## Homo sapiens ZMYND19 (Zinc finger MYND domain-containing protein 19)

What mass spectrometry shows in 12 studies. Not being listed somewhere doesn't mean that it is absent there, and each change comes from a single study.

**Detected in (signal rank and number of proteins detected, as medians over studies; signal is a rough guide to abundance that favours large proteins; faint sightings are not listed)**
HFFF-TERT fibroblasts (Homo sapiens with human cytomegalovirus)	no. 3600 of 5800 (1 study)
foreskin fibroblasts	no. 6200 of 9000 (1 study)

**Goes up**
cultured human cells | covalent PIN1 inhibitor CL74 vs DMSO | 1.4x (n=2)
cytosolic fraction of human HEK293 cells | MG132 vs untreated, in wild type | 3.8x (n=3)
cytosolic fraction of human HEK293 cells | MG132 vs untreated, in Tim8b knockout | 3x (n=3)
human HEK293 cells | MG132 vs untreated, in wild type | 3.7x (n=3)
human HEK293 cells | MG132 vs untreated, in Tim8b knockout | 2.2x (n=3)
human IMR90 lung fibroblasts | 8 uM Bortezomib (4 h) vs untreated, proliferative cells | 1.6x (n=4)

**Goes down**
human HEK cells with inducible His-tagged SPG7 | doxycycline-induced SPG7 E409Q vs uninduced (DMSO) | 2.4x (n=5)
proliferative early-passage human IMR90 lung fibroblasts | DMAG-17 (3 days) vs untreated | 1.7x (n=3)
proliferative early-passage human IMR90 lung fibroblasts | serum starvation (0.01% FBS, 1 day) vs complete medium | 4.4x (n=3)
H9 human embryonic stem cells differentiating into induced neurons by NGN2 induction | day 2 vs day 0 of neuronal differentiation | 1.9x (n=2)
H9 human embryonic stem cells differentiating into induced neurons by NGN2 induction | day 4 vs day 0 of neuronal differentiation | 2.5x (n=2)
H9 human embryonic stem cells differentiating into induced neurons by NGN2 induction | day 6 vs day 0 of neuronal differentiation | 2.4x (n=2)
H9 human embryonic stem cells differentiating into induced neurons by NGN2 induction | day 8 vs day 0 of neuronal differentiation | 2.2x (n=2); this study has 2 more such comparisons
human MEL202 uveal melanoma cells with SF3B1 R625G mutation | talazoparib (50 nM, 48 h) vs DMSO | 1.3x (n=3)
human NCI-H660 cells | compound T (48 h) vs DMSO | quantified only in H660 DMSO (n=3)

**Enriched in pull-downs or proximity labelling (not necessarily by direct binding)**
anti-FLAG pull-downs from human HEK293 cells | 3xFLAG-UBE2H WT pull-down vs mock | quantified only in UBE2H WT (n=3)
Strep-Tactin pull-downs from human HEK293T whole cell extract | Strep-tagged ubiquitin pull-down vs empty beads | quantified only in Ub wild type (n=3)
native mononucleosome chromatin immunoprecipitates from human HEK293T cells | VPS72 antibody IP vs GFP antibody IP | quantified only in VPS72 IP (n=2)